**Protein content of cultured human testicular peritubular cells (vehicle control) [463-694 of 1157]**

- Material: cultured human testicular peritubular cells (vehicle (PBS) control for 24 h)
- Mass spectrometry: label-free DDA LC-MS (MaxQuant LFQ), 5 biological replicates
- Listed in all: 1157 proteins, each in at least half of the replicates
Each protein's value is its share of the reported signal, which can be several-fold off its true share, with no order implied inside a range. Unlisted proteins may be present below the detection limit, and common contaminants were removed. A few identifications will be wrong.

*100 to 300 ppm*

| gene | protein |
| --- | --- |
| ACO2 | Aconitate hydratase, mitochondrial |
| AHCY | Adenosylhomocysteinase |
| AIMP1 | Aminoacyl tRNA synthase complex-interacting multifunctional protein 1 |
| AIMP2 | Aminoacyl tRNA synthase complex-interacting multifunctional protein 2 |
| AK2 | Adenylate kinase 2, mitochondrial |
| AKAP12 | A-kinase anchor protein 12 |
| AKR1D1 | Aldo-keto reductase family 1 member D1 |
| ALDH1A3 | Retinaldehyde dehydrogenase 3 |
| ALDH2 | Aldehyde dehydrogenase, mitochondrial |
| ANP32A/ANP32CP | Acidic leucine-rich nuclear phosphoprotein 32 family member A |
| ANXA7 | Annexin A7 |
| AP2A1 | AP-2 complex subunit alpha-1 |
| AP2M1 | AP-2 complex subunit mu |
| APEX1 | DNA repair nuclease/redox regulator APEX1 |
| APMAP | Adipocyte plasma membrane-associated protein |
| APRT | Adenine phosphoribosyltransferase |
| ARPC1B | Actin-related protein 2/3 complex subunit 1B |
| ARPC3 | Actin-related protein 2/3 complex subunit 3 |
| ARPC5 | Actin-related protein 2/3 complex subunit 5 |
| ASPH | Aspartyl/asparaginyl beta-hydroxylase |
| ATIC | Bifunctional purine biosynthesis protein ATIC |
| ATL3 | Atlastin-3 |
| ATP2B4 | Plasma membrane calcium-transporting ATPase 4 |
| ATP5IF1 | ATPase inhibitor, mitochondrial |
| ATP5PB | ATP synthase peripheral stalk subunit b, mitochondrial |
| ATP5PO | ATP synthase peripheral stalk subunit OSCP, mitochondrial |
| ATP6V1A | V-type proton ATPase catalytic subunit A |
| ATP6V1G1 | V-type proton ATPase subunit G 1 |
| BAG2 | BAG family molecular chaperone regulator 2 |
| BASP1 | Brain acid soluble protein 1 |
| BLVRB | Flavin reductase (NADPH) |
| CAPG | Macrophage-capping protein |
| CAPN2 | Calpain-2 catalytic subunit |
| CAPRIN1 | Caprin-1 |
| CAPZA2 | F-actin-capping protein subunit alpha-2 |
| CAST | Calpastatin |
| CBR1 | Carbonyl reductase [NADPH] 1 |
| CBX3 | Chromobox protein homolog 3 |
| CDC37 | Hsp90 co-chaperone Cdc37 |
| CDV3 | Protein CDV3 homolog |
| CFL2 | Cofilin-2 |
| CHMP4B | Charged multivesicular body protein 4b |
| CMPK1 | UMP-CMP kinase |
| CNDP2 | Cytosolic non-specific dipeptidase |
| CNN2 | Calponin-2 |
| CNN3 | Calponin-3 |
| COL5A1 | Collagen alpha-1(V) chain |
| COL6A2 | Collagen alpha-2(VI) chain |
| COLGALT1 | Procollagen galactosyltransferase 1 |
| COPB2 | Coatomer subunit beta' |
| CORO1B | Coronin-1B |
| COX4I1 | Cytochrome c oxidase subunit 4 isoform 1, mitochondrial |
| COX6B1 | Cytochrome c oxidase subunit 6B1 |
| CRTAP | Cartilage-associated protein |
| CS | Citrate synthase, mitochondrial |
| CSRP1 | Cysteine and glycine-rich protein 1 |
| CYB5R3 | NADH-cytochrome b5 reductase 3 |
| DAP | Death-associated protein 1 |
| DARS1 | Aspartate--tRNA ligase, cytoplasmic |
| DBN1 | Drebrin |
| DCN | Decorin |
| DCTN2 | Dynactin subunit 2 |
| DDAH1 | N(G),N(G)-dimethylarginine dimethylaminohydrolase 1 |
| DDAH2 | Putative hydrolase DDAH2 |
| DDB1 | DNA damage-binding protein 1 |
| DDOST | Dolichyl-diphosphooligosaccharide--protein glycosyltransferase 48 kDa subunit |
| DDX39B | Spliceosome RNA helicase DDX39B |
| DECR1 | 2,4-dienoyl-CoA reductase [(3E)-enoyl-CoA-producing], mitochondrial |
| DLD | Dihydrolipoyl dehydrogenase, mitochondrial |
| DNAJA2 | DnaJ homolog subfamily A member 2 |
| EIF2S3/EIF2S3B | Eukaryotic translation initiation factor 2 subunit 3 |
| EIF3A | Eukaryotic translation initiation factor 3 subunit A |
| EIF4A3 | Eukaryotic initiation factor 4A-III |
| EIF4H | Eukaryotic translation initiation factor 4H |
| ELOB | Elongin-B |
| ELOC | Elongin-C |
| ENAH | Protein enabled homolog |
| ETFA | Electron transfer flavoprotein subunit alpha, mitochondrial |
| FABP3 | Fatty acid-binding protein, heart |
| FABP5 | Fatty acid-binding protein 5 |
| FAM114A1 | Protein NOXP20 |
| FBN1 | Fibrillin-1 |
| FERMT2 | Fermitin family homolog 2 |
| FH | Fumarate hydratase, mitochondrial |
| FKBP4 | Peptidyl-prolyl cis-trans isomerase FKBP4 |
| FLOT1 | Flotillin-1 |
| FUS | RNA-binding protein FUS |
| GAA | Lysosomal alpha-glucosidase |
| GBA1 | Lysosomal acid glucosylceramidase |
| GLO1 | Lactoylglutathione lyase |
| GLRX | Glutaredoxin-1 |
| GMFB | Glia maturation factor beta |
| GNB2 | Guanine nucleotide-binding protein G(I)/G(S)/G(T) subunit beta-2 |
| GOT2 | Aspartate aminotransferase, mitochondrial |
| H1-0 | Histone H1.0 |
| HDGF | Hepatoma-derived growth factor |
| HEBP1 | Heme-binding protein 1 |
| HIBADH | 3-hydroxyisobutyrate dehydrogenase, mitochondrial |
| HLA-A | HLA class I histocompatibility antigen, A alpha chain |
| HNRNPAB | Heterogeneous nuclear ribonucleoprotein A/B |
| HNRNPH3 | Heterogeneous nuclear ribonucleoprotein H3 |
| HNRNPR | Heterogeneous nuclear ribonucleoprotein R |
| HP1BP3 | Heterochromatin protein 1-binding protein 3 |
| HSD17B4 | Peroxisomal multifunctional enzyme type 2 |
| HSPH1 | Heat shock protein 105 kDa |
| IFI16 | Gamma-interferon-inducible protein 16 |
| IGF2R | Cation-independent mannose-6-phosphate receptor |
| IMPDH2 | Inosine-5'-monophosphate dehydrogenase 2 |
| IPO5 | Importin-5 |
| KARS1 | Lysine--tRNA ligase |
| KHDRBS1 | KH domain-containing, RNA-binding, signal transduction-associated protein 1 |
| LAMP2 | Lysosome-associated membrane glycoprotein 2 |
| LRPPRC | Leucine-rich PPR motif-containing protein, mitochondrial |
| LRRFIP1 | Leucine-rich repeat flightless-interacting protein 1 |
| LXN | Latexin |
| MACROH2A1 | Core histone macro-H2A.1 |
| MAPRE1 | Microtubule-associated protein RP/EB family member 1 |
| MARCKSL1 | MARCKS-related protein |
| MATR3 | Matrin-3 |
| MBNL1 | Muscleblind-like protein 1 |
| MMP14 | Matrix metalloproteinase-14 |
| MTDH | Protein LYRIC |
| MTHFD1 | C-1-tetrahydrofolate synthase, cytoplasmic |
| MYO1C | Unconventional myosin-Ic |
| NAP1L1 | Nucleosome assembly protein 1-like 1 |
| NDUFAB1 | Acyl carrier protein, mitochondrial |
| NDUFS6 | NADH dehydrogenase [ubiquinone] iron-sulfur protein 6, mitochondrial |
| NME1 | Nucleoside diphosphate kinase A |
| NNT | NAD(P) transhydrogenase, mitochondrial |
| NQO1 | NAD(P)H dehydrogenase [quinone] 1 |
| NSF | Vesicle-fusing ATPase |
| NSFL1C | NSFL1 cofactor p47 |
| NUDC | Nuclear migration protein nudC |
| NUMA1 | Nuclear mitotic apparatus protein 1 |
| OXCT1 | Succinyl-CoA:3-ketoacid coenzyme A transferase 1, mitochondrial |
| PALLD | Palladin |
| PALM2AKAP2 | PALM2-AKAP2 fusion protein |
| PAPSS2 | Bifunctional 3'-phosphoadenosine 5'-phosphosulfate synthase 2 |
| PCBP2 | Poly(rC)-binding protein 2 |
| PCNP | PEST proteolytic signal-containing nuclear protein |
| PCYOX1 | Prenylcysteine oxidase 1 |
| PDHB | Pyruvate dehydrogenase E1 component subunit beta, mitochondrial |
| PDLIM7 | PDZ and LIM domain protein 7 |
| PFKP | ATP-dependent 6-phosphofructokinase, platelet type |
| PGM3 | Phosphoacetylglucosamine mutase |
| PGRMC2 | Membrane-associated progesterone receptor component 2 |
| PLOD1 | Procollagen-lysine,2-oxoglutarate 5-dioxygenase 1 |
| PML | Protein PML |
| PPA1 | Inorganic pyrophosphatase |
| PPP1CB | Serine/threonine-protein phosphatase PP1-beta catalytic subunit |
| PPP1R14B | Protein phosphatase 1 regulatory subunit 14B |
| PRKAR2A | cAMP-dependent protein kinase type II-alpha regulatory subunit |
| PRKDC | DNA-dependent protein kinase catalytic subunit |
| PSMA3 | Proteasome subunit alpha type-3 |
| PSMA7 | Proteasome subunit alpha type-7 |
| PSMB6 | Proteasome subunit beta type-6 |
| PSMB7 | Proteasome subunit beta type-7 |
| PSMC1 | 26S proteasome regulatory subunit 4 |
| PSMD11 | 26S proteasome non-ATPase regulatory subunit 11 |
| PSMD4 | 26S proteasome non-ATPase regulatory subunit 4 |
| PTGES3 | Prostaglandin E synthase 3 |
| PTGIS | Prostacyclin synthase |
| RAC1/RAC3/RAC2 | Ras-related C3 botulinum toxin substrate 1 |
| RAI14 | Ankycorbin |
| RALA | Ras-related protein Ral-A |
| RARS1 | Arginine--tRNA ligase, cytoplasmic |
| RDX | Radixin |
| RPL10 | Large ribosomal subunit protein uL16 |
| RPL13A/RPL13AP3 | Large ribosomal subunit protein uL13 |
| RPL18 | Large ribosomal subunit protein eL18 |
| RPL24 | Large ribosomal subunit protein eL24 |
| RPL34 | Large ribosomal subunit protein eL34 |
| RPL36AL/RPL36A | Ribosomal protein eL42-like |
| RPL9 | Large ribosomal subunit protein uL6 |
| RPN2 | Dolichyl-diphosphooligosaccharide--protein glycosyltransferase subunit 2 |
| RPS17 | Small ribosomal subunit protein eS17 |
| RPS24 | Small ribosomal subunit protein eS24 |
| RPS27 | Small ribosomal subunit protein eS27 |
| RPS5 | Small ribosomal subunit protein uS7 |
| RTCB | RNA-splicing ligase RtcB homolog |
| RTN4 | Reticulon-4 |
| RUVBL1 | RuvB-like 1 |
| RUVBL2 | RuvB-like 2 |
| SARNP | SAP domain-containing ribonucleoprotein |
| SCARB2 | Lysosome membrane protein 2 |
| SDCBP | Syntenin-1 |
| SDF4 | 45 kDa calcium-binding protein |
| SDHA | Succinate dehydrogenase [ubiquinone] flavoprotein subunit, mitochondrial |
| SEC13 | Protein SEC13 homolog |
| SEC61B | Protein transport protein Sec61 subunit beta |
| SF1 | Splicing factor 1 |
| SF3A1 | Splicing factor 3A subunit 1 |
| SH3BGRL | Adapter SH3BGRL |
| SH3GL1 | Endophilin-A2 |
| SLC25A5 | ADP/ATP translocase 2 |
| SMC1A | Structural maintenance of chromosomes protein 1A |
| SNRPD3 | Small nuclear ribonucleoprotein Sm D3 |
| SNU13 | NHP2-like protein 1 |
| SNX2 | Sorting nexin-2 |
| SQSTM1 | Sequestosome-1 |
| SRI | Sorcin |
| SRPRB | Signal recognition particle receptor subunit beta |
| SSB | Lupus La protein |
| SSR4 | Translocon-associated protein subunit delta |
| STAT1 | Signal transducer and activator of transcription 1-alpha/beta |
| STRAP | Serine-threonine kinase receptor-associated protein |
| STX7 | Syntaxin-7 |
| SUB1 | Activated RNA polymerase II transcriptional coactivator p15 |
| SUCLG1 | Succinate--CoA ligase [ADP/GDP-forming] subunit alpha, mitochondrial |
| SUGT1 | Protein SGT1 homolog |
| TAF15 | TATA-binding protein-associated factor 2N |
| TARDBP | TAR DNA-binding protein 43 |
| TARS1 | Threonine--tRNA ligase 1, cytoplasmic |
| TFG | Protein TFG |
| TRIM25 | E3 ubiquitin/ISG15 ligase TRIM25 |
| TRIM28 | Transcription intermediary factor 1-beta |
| TRIOBP | TRIO and F-actin-binding protein |
| TWF1 | Twinfilin-1 |
| TXNDC12 | Thioredoxin domain-containing protein 12 |
| TXNDC17 | Thioredoxin domain-containing protein 17 |
| TXNL1 | Thioredoxin-like protein 1 |
| U2AF2 | Splicing factor U2AF 65 kDa subunit |
| UBAP2L | Ubiquitin-associated protein 2-like |
| UBE2L3/UBE2L5 | Ubiquitin-conjugating enzyme E2 L3 |
| UBE2N/UBE2NL | Ubiquitin-conjugating enzyme E2 N |
| UBE2V1 | Ubiquitin-conjugating enzyme E2 variant 1 |
| UQCRC1 | Cytochrome b-c1 complex subunit 1, mitochondrial |
| UQCRC2 | Cytochrome b-c1 complex subunit 2, mitochondrial |
| USP5 | Ubiquitin carboxyl-terminal hydrolase 5 |
| VAPA | Vesicle-associated membrane protein-associated protein A |
| VAPB | Vesicle-associated membrane protein-associated protein B/C |
| XRCC5 | X-ray repair cross-complementing protein 5 |